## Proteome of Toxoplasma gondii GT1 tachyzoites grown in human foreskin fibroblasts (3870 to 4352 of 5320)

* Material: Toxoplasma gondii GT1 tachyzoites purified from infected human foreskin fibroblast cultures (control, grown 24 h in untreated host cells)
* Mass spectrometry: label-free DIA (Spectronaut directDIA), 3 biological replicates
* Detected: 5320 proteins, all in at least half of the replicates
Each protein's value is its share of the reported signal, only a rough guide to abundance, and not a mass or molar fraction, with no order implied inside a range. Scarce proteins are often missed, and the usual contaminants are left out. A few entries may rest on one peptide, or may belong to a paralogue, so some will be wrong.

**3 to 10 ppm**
Gene,Protein
TGGT1_201180A,hypothetical protein
TGGT1_201220,zinc finger protein
TGGT1_201230,kinesin motor domain-containing protein
TGGT1_202010,hypothetical protein
TGGT1_202240,RAP domain-containing protein
TGGT1_202440,hypothetical protein
TGGT1_202470,"rRNA metabolism protein, SBDS family protein"
TGGT1_202480,hypothetical protein
TGGT1_202590,hypothetical protein
TGGT1_202750,"3' exoribonuclease family, domain 1 domain-containing protein"
TGGT1_202930,hypothetical protein
TGGT1_202960,glycine cleavage H-protein
TGGT1_203010,aurora kinase
TGGT1_203280,hypothetical protein
TGGT1_203358,hypothetical protein
TGGT1_203362,hypothetical protein
TGGT1_203520,hypothetical protein
TGGT1_203700,SFT2 family protein
TGGT1_203840,DEAD/DEAH box helicase domain-containing protein
TGGT1_203880,hypothetical protein
TGGT1_203930,hypothetical protein
TGGT1_204380,hypothetical protein
TGGT1_205100,hypothetical protein
TGGT1_205290,serine/threonine specific protein phosphatase
TGGT1_205390,hypothetical protein
TGGT1_205460,AN1 family Zinc finger domain-containing protein
TGGT1_205625,hypothetical protein
TGGT1_205670,SF-assemblin/beta giardin protein
TGGT1_206500,hypothetical protein
TGGT1_206630,hypothetical protein
TGGT1_207100,hypothetical protein
TGGT1_207160,SAG-related sequence SRS49D
TGGT1_207590,protein phosphatase 2C domain-containing protein
TGGT1_207710,putative phosphatidylinositol synthase
TGGT1_207820,putative cell-cycle-associated protein kinase MAPK
TGGT1_207940,putative ribosomal protein S9
TGGT1_207960,hypothetical protein
TGGT1_208010,hypothetical protein
TGGT1_208050,putative ABC transporter
TGGT1_208300,hypothetical protein
TGGT1_208310,hypothetical protein
TGGT1_208360,hypothetical protein
TGGT1_208400A,hypothetical protein
TGGT1_208420,Sodium:neurotransmitter symporter family protein
TGGT1_208430,putative serine proteinase inhibitor PI-2
TGGT1_208800,mediator complex subunit MED18
TGGT1_209520,"WD domain, G-beta repeat-containing protein"
TGGT1_209570,suppressor of mitotic defects protein
TGGT1_209730,hypothetical protein
TGGT1_210270,hypothetical protein
TGGT1_210345,hypothetical protein
TGGT1_211220,hypothetical protein
TGGT1_212950,putative ADP-ribosylation factor family protein 2
TGGT1_213240,hypothetical protein
TGGT1_213550,DHHC zinc finger domain-containing protein
TGGT1_213570,hypothetical protein
TGGT1_213810,iron-sulfur cluster protein ISCA
TGGT1_213950,hypothetical protein
TGGT1_214580,tetratricopeptide repeat-containing protein
TGGT1_214920,putative GPI-anchored wall transfer protein GWT1
TGGT1_214980,hypothetical protein
TGGT1_215030,hypothetical protein
TGGT1_215070,ferodoxin FD
TGGT1_215080,hypothetical protein
TGGT1_215100,PP-loop family protein
TGGT1_215390,putative TIM10 family protein
TGGT1_215620,hypothetical protein
TGGT1_215940,putative Acetyl-coenzyme A transporter
TGGT1_216010,ribosomal protein RPL24
TGGT1_216030B,hypothetical protein
TGGT1_216070,hypothetical protein
TGGT1_216190,hypothetical protein
TGGT1_216275,"ACR, YggU family COG1872 domain-containing protein"
TGGT1_216720,hypothetical protein
TGGT1_216770,hypothetical protein
TGGT1_216890,hypothetical protein
TGGT1_216920,mediator complex subunit MED8
TGGT1_217410,hypothetical protein
TGGT1_217500,HMG (high mobility group) box domain-containing protein
TGGT1_217555,hypothetical protein
TGGT1_217665,hypothetical protein
TGGT1_217770,hypothetical protein
TGGT1_217830,hypothetical protein
TGGT1_218800,hypothetical protein
TGGT1_219485,hypothetical protein
TGGT1_219770,putative 30S ribosomal protein S12
TGGT1_220230B,leucine rich repeat-containing protein
TGGT1_220300,ribosomal protein L15 protein
TGGT1_221360,hypothetical protein
TGGT1_221500,"dual specificity phosphatase, catalytic domain-containing protein"
TGGT1_221570,putative pre-rRNA-processing protein
TGGT1_221675B,hypothetical protein
TGGT1_221710,TBC domain-containing protein
TGGT1_221922,NifU family domain-containing protein
TGGT1_221990,hypothetical protein
TGGT1_222010,"HAD hydrolase, family IIID protein"
TGGT1_222090,hypothetical protein
TGGT1_222200,putative LMBR1 family region protein
TGGT1_222880,hypothetical protein
TGGT1_222920,mbp-1 interacting protein-2a family protein
TGGT1_223095,hypothetical protein
TGGT1_223570,hypothetical protein
TGGT1_223640,hypothetical protein
TGGT1_223900,hypothetical protein
TGGT1_225120,hypothetical protein
TGGT1_225240,putative 50S ribosomal protein L13
TGGT1_225290,GDA1/CD39 (nucleoside phosphatase) family protein
TGGT1_225400,hypothetical protein
TGGT1_225745,hypothetical protein
TGGT1_226050,hypothetical protein
TGGT1_226090,DEAD/DEAH box helicase domain-containing protein
TGGT1_226260,hypothetical protein
TGGT1_226280,putative ribosomal protein L28
TGGT1_226390,hypothetical protein
TGGT1_226540,protein kinase
TGGT1_226700,putative nuclease
TGGT1_226840,hypothetical protein
TGGT1_227140,hypothetical protein
TGGT1_227300,hypothetical protein
TGGT1_227860,hypothetical protein
TGGT1_227890,hypothetical protein
TGGT1_228270,hypothetical protein
TGGT1_228390,hypothetical protein
TGGT1_228690,phosphatidylinositol 3- and 4-kinase
TGGT1_229150,"transporter, major facilitator family protein"
TGGT1_229680,hypothetical protein
TGGT1_230110,hypothetical protein
TGGT1_230150,ChAPs (Chs5p-Arf1p-binding proteins) protein
TGGT1_230190,hypothetical protein
TGGT1_230630,hypothetical protein
TGGT1_230650,hypothetical protein
TGGT1_231020,hypothetical protein
TGGT1_231120,putative ribosomal protein S11
TGGT1_231790,hypothetical protein
TGGT1_231815,hypothetical protein
TGGT1_231870,tetratricopeptide repeat-containing protein
TGGT1_231950,hypothetical protein
TGGT1_232360,exonuclease
TGGT1_232450,SWI2/SNF2-containing protein RAD54
TGGT1_232475,hypothetical protein
TGGT1_232530,hypothetical protein
TGGT1_232590,"glutamate-cysteine ligase, catalytic subunit domain-containing protein"
TGGT1_232610,histone acetyltransferase subunit nua4 protein
TGGT1_232730,acyl-CoA:diacylglycerol acyltransferase 1-related enzyme
TGGT1_232815,Erv1 / Alr family protein
TGGT1_232970,hypothetical protein
TGGT1_233380,hypothetical protein
TGGT1_233710,"inorganic anion transporter, sulfate permease (SulP) family protein"
TGGT1_233850,hypothetical protein
TGGT1_234180,hypothetical protein
TGGT1_234200,hypothetical protein
TGGT1_234540,hypothetical protein
TGGT1_234670,actin-like family protein
TGGT1_234980,hypothetical protein
TGGT1_235360,hypothetical protein
TGGT1_235370,hypothetical protein
TGGT1_235398,hypothetical protein
TGGT1_235550,PHD-finger domain-containing protein
TGGT1_236190,hypothetical protein
TGGT1_236280,hypothetical protein
TGGT1_236520,hypothetical protein
TGGT1_236640,"zinc finger, C3HC4 type (RING finger) domain-containing protein"
TGGT1_236850,hypothetical protein
TGGT1_237100,RAP domain-containing protein
TGGT1_237210,Tyrosine kinase-like (TKL) protein
TGGT1_237460,hypothetical protein
TGGT1_238140,hypothetical protein
TGGT1_238440,SAG-related sequence SRS22A
TGGT1_238995,ion channel protein
TGGT1_239130,Tyrosine kinase-like (TKL) protein
TGGT1_239350,RAP domain-containing protein
TGGT1_239420,protein kinase
TGGT1_239540,LEM3 (ligand-effect modulator 3) family / CDC50 family protein
TGGT1_239720,putative 50S ribosomal protein l24
TGGT1_240440,hypothetical protein
TGGT1_240490,hypothetical protein
TGGT1_240520,hypothetical protein
TGGT1_240910,hypothetical protein
TGGT1_240960,AIG2 family protein
TGGT1_242640,hypothetical protein
TGGT1_242720,aspartyl protease ASP5
TGGT1_242880,flavoprotein
TGGT1_243240,"WD domain, G-beta repeat-containing protein"
TGGT1_243530,pentatricopeptide repeat domain-containing protein
TGGT1_243680,dihydrodipicolinate reductase
TGGT1_244120,hypothetical protein
TGGT1_244260,hypothetical protein
TGGT1_244580,L1P family of ribosomal protein
TGGT1_244640,hypothetical protein
TGGT1_244670,hypothetical protein
TGGT1_244680,hypothetical protein
TGGT1_245520,hypothetical protein
TGGT1_245990,hypothetical protein
TGGT1_246120,tetratricopeptide repeat-containing protein
TGGT1_246570,hypothetical protein
TGGT1_246910,"putative histone lysine methyltransferase, SET"
TGGT1_246960,hypothetical protein
TGGT1_246990,hypothetical protein
TGGT1_247030,hypothetical protein
TGGT1_247610,putative small nuclear ribonucleoprotein E
TGGT1_247920,methyltransferase domain-containing protein
TGGT1_248300,hypothetical protein
TGGT1_248490,hypothetical protein
TGGT1_248770,hypothetical protein
TGGT1_249200,Ctr copper transporter family protein
TGGT1_249325,hypothetical protein
TGGT1_249570,hypothetical protein
TGGT1_249790,hypothetical protein
TGGT1_249800,hypothetical protein
TGGT1_250090,hypothetical protein
TGGT1_250780,Zn-finger in ubiquitin-hydrolases domain-containing protein
TGGT1_250900,hypothetical protein
TGGT1_251170,KRUF family protein
TGGT1_251520,hypothetical protein
TGGT1_251550,acyl-coa-binding protein
TGGT1_251740,AP2 domain transcription factor AP2XII-9
TGGT1_252250,"ATPase, AAA family protein"
TGGT1_253150,hypothetical protein
TGGT1_253360,hypothetical protein
TGGT1_253400,hypothetical protein
TGGT1_253600,hypothetical protein
TGGT1_253990,hypothetical protein
TGGT1_254090,hypothetical protein
TGGT1_254135,hypothetical protein
TGGT1_254140,DNA-directed RNA polymerase II RPABC4
TGGT1_254200,anticodon binding domain-containing protein
TGGT1_254230,hypothetical protein
TGGT1_254250,PRELI family protein
TGGT1_254270,hypothetical protein
TGGT1_254330,lipase
TGGT1_254380,putative ribosomal protein L11
TGGT1_254450,putative Pelota
TGGT1_254555,histone lysine acetyltransferase GCN5-A
TGGT1_254730,POPLD (NUC188) domain-containing protein
TGGT1_254810,hypothetical protein
TGGT1_254920,hypothetical protein
TGGT1_255270,hypothetical protein
TGGT1_255390,HEAT repeat-containing protein
TGGT1_255400,hypothetical protein
TGGT1_255635,hypothetical protein
TGGT1_255670,methyltransferase domain-containing protein
TGGT1_255700,hypothetical protein
TGGT1_256810,DnaJ domain-containing protein
TGGT1_256900,DEAD/DEAH box helicase domain-containing protein
TGGT1_257180,RecF/RecN/SMC N terminal domain-containing protein
TGGT1_257390,ribosome biogenesis GTP-binding protein YsxC protein
TGGT1_257770,histone lysine methyltransferase SET2
TGGT1_257780,hypothetical protein
TGGT1_258350,hypothetical protein
TGGT1_258590,hypothetical protein
TGGT1_258700,"transporter, major facilitator family protein"
TGGT1_258800,rhoptry kinase family protein ROP31
TGGT1_259140,hypothetical protein
TGGT1_259200A,Na+/H+ exchanger NHE1
TGGT1_259520,hypothetical protein
TGGT1_260020,hypothetical protein
TGGT1_260150,tetratricopeptide repeat-containing protein
TGGT1_260210,DnaJ domain-containing protein
TGGT1_260250,"cyclin domain protein, cyclin H family protein"
TGGT1_260270,HEAT repeat-containing protein
TGGT1_260640,autophagy protein apg9 protein
TGGT1_260825,hypothetical protein
TGGT1_260870,zinc finger cdgsh type protein
TGGT1_261220,transcription elongation factor SPT4
TGGT1_261475,hypothetical protein
TGGT1_261540,DNA-directed RNA polymerase I RPAC2
TGGT1_261670,ribonuclease H1/H2 small subunit protein
TGGT1_261780,microneme protein MIC7
TGGT1_261970,hypothetical protein
TGGT1_262120,IQ calmodulin-binding motif domain-containing protein
TGGT1_262130,hypothetical protein
TGGT1_262540,putative protein kinase
TGGT1_262660,hypothetical protein
TGGT1_262680,hypothetical protein
TGGT1_262860,putative ADP-ribosylation factor family protein 1
TGGT1_263340,"RNA methyltransferase, TrmH family protein"
TGGT1_263550,"putative 39S ribosomal protein L47, mitochondrial precursor"
TGGT1_263595,RNA-binding protein
TGGT1_263670,putative ribosomal RNA large subunit methyltransferase FTSJ1
TGGT1_263785,phosphatidate cytidylyltransferase
TGGT1_264720,hypothetical protein
TGGT1_264960,hypothetical protein
TGGT1_265080,Tubulin-tyrosine ligase family protein
TGGT1_265460,hypothetical protein
TGGT1_266690,hypothetical protein
TGGT1_267130,SAG-related sequence SRS38A
TGGT1_267280,hypothetical protein
TGGT1_267470,cold-shock DNA-binding domain-containing protein
TGGT1_267680,microneme protein MIC12
TGGT1_268182,hypothetical protein
TGGT1_268430,hypothetical protein
TGGT1_268630,YagE family protein
TGGT1_268730,glutaredoxin-related protein
TGGT1_268740,hypothetical protein
TGGT1_269330,hypothetical protein
TGGT1_269430,polyprenyl synthetase superfamily protein
TGGT1_269830,RAP domain-containing protein
TGGT1_270000,NAD dependent epimerase/dehydratase family protein
TGGT1_270090,hypothetical protein
TGGT1_270200,hypothetical protein
TGGT1_270760,asparagine synthase
TGGT1_271070,hypothetical protein
TGGT1_271240,hypothetical protein
TGGT1_271300,DNA-directed RNA polymerase II RPB7
TGGT1_271370,hypothetical protein
TGGT1_271600,hypothetical protein
TGGT1_271870,zinc carboxypeptidase superfamily protein
TGGT1_271920,hypothetical protein
TGGT1_272210,hypothetical protein
TGGT1_272270,radical SAM domain-containing protein
TGGT1_272440,RNA recognition motif-containing protein
TGGT1_272530,hypothetical protein
TGGT1_272760,hypothetical protein
TGGT1_273050,hypothetical protein
TGGT1_273200,hypothetical protein
TGGT1_273320,hypothetical protein
TGGT1_274090,hypothetical protein
TGGT1_274100,hypothetical protein
TGGT1_275410,Proteasome/cyclosome repeat-containing protein
TGGT1_275420,histone lysine-specific demethylase
TGGT1_275740,hypothetical protein
TGGT1_276900,hypothetical protein
TGGT1_277050,hypothetical protein
TGGT1_277880,hypothetical protein
TGGT1_277920,hypothetical protein
TGGT1_277940,hypothetical protein
TGGT1_278040,G-patch domain-containing protein
TGGT1_278060,Mre11 DNA-binding domain-containing protein
TGGT1_278230,prenyltransferase and squalene oxidase repeat-containing protein
TGGT1_278700,hypothetical protein
TGGT1_278800,zinc finger protein 36 family 3 protein
TGGT1_278940,HECT-domain (ubiquitin-transferase) domain-containing protein
TGGT1_279340,hypothetical protein
TGGT1_280750,putative rudimentary enhancer
TGGT1_280790,phosphatidylinositol n-acetylglucosaminyltransferase
TGGT1_281370,polynucleotide adenylyltransferase
TGGT1_281480,"WD domain, G-beta repeat-containing protein"
TGGT1_281510,putative ribonuclease H1 large subunit
TGGT1_281910,hypothetical protein
TGGT1_281930,SAG-related sequence SRS39
TGGT1_282130,hypothetical protein
TGGT1_283760,hypothetical protein
TGGT1_283820,glycine cleavage T-protein (aminomethyl transferase) domain-containing protein
TGGT1_284180,hypothetical protein
TGGT1_284580,ribose-phosphate diphosphokinase subfamily protein
TGGT1_284620,hypothetical protein
TGGT1_284630,hypothetical protein
TGGT1_285150,hypothetical protein
TGGT1_285170,putative ribosomal RNA large subunit methyltransferase I
TGGT1_285290,hypothetical protein
TGGT1_285425,hypothetical protein
TGGT1_285660A,DEAD/DEAH box helicase domain-containing protein
TGGT1_285660C,DEAD/DEAH box helicase domain-containing protein
TGGT1_286030,hypothetical protein
TGGT1_286190,hypothetical protein
TGGT1_286770,hypothetical protein
TGGT1_288190,hypothetical protein
TGGT1_288240,hypothetical protein
TGGT1_288260,hypothetical protein
TGGT1_288270,hypothetical protein
TGGT1_288920,ATP-binding cassette G family transporter ABCG96
TGGT1_288940,hypothetical protein
TGGT1_289110,hypothetical protein
TGGT1_289140,putative ribosomal protein l22/l43
TGGT1_289490,serine/threonine specific protein phosphatase
TGGT1_289630,microneme protein MIC16
TGGT1_289890,hypothetical protein
TGGT1_289960,hypothetical protein
TGGT1_290180,AP2 domain transcription factor AP2IX-6
TGGT1_290460,hypothetical protein
TGGT1_290990,HEAT repeat-containing protein
TGGT1_291010,hypothetical protein
TGGT1_291080,TATA-box binding protein TBP1
TGGT1_291320,hypothetical protein
TGGT1_291670,DEAD/DEAH box helicase domain-containing protein
TGGT1_292110,formate/nitrite transporter protein
TGGT1_292160,hypothetical protein
TGGT1_292260,SAG-related sequence SRS36B
TGGT1_292310,"RNA polymerase Rpb7, N-terminal domain-containing protein"
TGGT1_292330,hypothetical protein
TGGT1_292340,"zinc finger, C3HC4 type (RING finger) domain-containing protein"
TGGT1_293040,hypothetical protein
TGGT1_293220,DHHC zinc finger domain-containing protein
TGGT1_293310,putative ribosomal protein L20
TGGT1_293540,hypothetical protein
TGGT1_293660,hypothetical protein
TGGT1_293780,hypothetical protein
TGGT1_294840,zinc finger (CCCH type) motif-containing protein
TGGT1_294940,hypothetical protein
TGGT1_295035,hypothetical protein
TGGT1_295060,exonuclease
TGGT1_295590,hypothetical protein
TGGT1_295610,"putative histone lysine methyltransferase, SET"
TGGT1_297170,putative 50S ribosomal protein L17
TGGT1_297220,AMP-binding enzyme domain-containing protein
TGGT1_297360,hypothetical protein
TGGT1_297510,hypothetical protein
TGGT1_297845,hypothetical protein
TGGT1_298050,hypothetical protein
TGGT1_299180,putative prenylated protein
TGGT1_300270,hypothetical protein
TGGT1_300340,CAF1 family ribonuclease
TGGT1_301340,DnaJ domain-containing protein
TGGT1_301350,SNARE associated protein
TGGT1_301430,putative septum formation protein maf
TGGT1_302050,"putative elongation factor tu, apicoplast"
TGGT1_304890,hypothetical protein
TGGT1_305840,Nicotinate-nucleotide adenylyltransferase
TGGT1_305900,hypothetical protein
TGGT1_306040,CHY zinc finger protein
TGGT1_306080,"ATP-dependent DNA helicase, RecQ family protein"
TGGT1_306320,Myb family DNA-binding domain-containing protein
TGGT1_306490,hypothetical protein
TGGT1_306980,hypothetical protein
TGGT1_307605,hypothetical protein
TGGT1_307980,putative GTP-binding protein lepA
TGGT1_309070,hypothetical protein
TGGT1_309280,"zinc finger, C3HC4 type (RING finger) domain-containing protein"
TGGT1_309610,hypothetical protein
TGGT1_309850,insulin-degrading enzyme
TGGT1_309940,phospholipase D active site domain-containing protein
TGGT1_309990,hypothetical protein
TGGT1_310140,hypothetical protein
TGGT1_310500,hypothetical protein
TGGT1_310720A,hypothetical protein
TGGT1_310720B,hypothetical protein
TGGT1_310770,hypothetical protein
TGGT1_310810,apyrase
TGGT1_311010,hypothetical protein
TGGT1_311020,hypothetical protein
TGGT1_311060,metal-dependent phosphohydrolase HD domain-containing protein
TGGT1_311260,putative myosin light chain MLC1
TGGT1_311650,leucine rich repeat-containing protein
TGGT1_311660,"putative histone lysine methyltransferase, SET"
TGGT1_311790,hypothetical protein
TGGT1_312160,hypothetical protein
TGGT1_312390,hypothetical protein
TGGT1_312430,hypothetical protein
TGGT1_312570,"CMGC kinase, MAPK family (ERK) MAPK-1"
TGGT1_312905,hypothetical protein
TGGT1_313030,hypothetical protein
TGGT1_313050,"oxidoreductase, short chain dehydrogenase/reductase family protein"
TGGT1_313385,hypothetical protein
TGGT1_313450,putative AP-2 complex subunit sigma-1
TGGT1_313590B,hypothetical protein
TGGT1_313870,"zinc finger, C3HC4 type (RING finger) domain-containing protein"
TGGT1_314030,hypothetical protein
TGGT1_314270,peptidyl-tRNA hydrolase domain-containing protein
TGGT1_314295,ribosomal l25 family protein
TGGT1_314690,hypothetical protein
TGGT1_314910,starch binding domain-containing protein
TGGT1_315160,hypothetical protein
TGGT1_315300,putative transcription factor IIB
TGGT1_315570,hypothetical protein
TGGT1_316200,phosphoglycerate mutase family protein
TGGT1_316220,mediator complex subunit MED6
TGGT1_316300,"ATP-dependent DNA helicase, RecQ family protein"
TGGT1_316450,longevity-assurance protein (LAG1) domain-containing protein
TGGT1_316610,hypothetical protein
TGGT1_316750,DEAD/DEAH box helicase domain-containing protein
TGGT1_318170,hypothetical protein
TGGT1_318190,phosphoglycerate mutase family protein
TGGT1_318290,hypothetical protein
TGGT1_318300,hypothetical protein
TGGT1_318330,histone lysine acetyltransferase MYST-A
TGGT1_318550,hypothetical protein
TGGT1_318640,hypothetical protein
TGGT1_318760,hypothetical protein
TGGT1_319540,hypothetical protein
TGGT1_319940,hypothetical protein
TGGT1_320550,hypothetical protein
TGGT1_321360,clustered-asparagine-rich protein
TGGT1_321370,hypothetical protein
TGGT1_321550,hypothetical protein
TGGT1_366480,phosphofructokinase
TGGT1_410450,hypothetical protein
TGGT1_410760,hypothetical protein
TGGT1_410770,histone deacetylase SIR2-like protein
TGGT1_410810,hypothetical protein
TGGT1_410850,hypothetical protein
TGGT1_411050,KRUF family protein
TGGT1_411360,rhoptry kinase family protein
TGGT1_462965,formin domain-containing protein